**Sus scrofa EMC10 – ER membrane protein complex subunit 10**

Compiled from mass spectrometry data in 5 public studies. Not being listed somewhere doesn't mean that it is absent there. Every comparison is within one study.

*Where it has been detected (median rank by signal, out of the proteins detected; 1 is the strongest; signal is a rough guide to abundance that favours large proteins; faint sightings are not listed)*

granulosa cells  no. 980 of 3100 (1 study)
anterior pituitary cells  no. 2000 of 6400 (1 study)
pancreas  no. 3300 of 6900 (1 study)
pancreatic ductal organoids  no. 4100 of 8300 (1 study)
endometrium  no. 3400 of 5100 (1 study)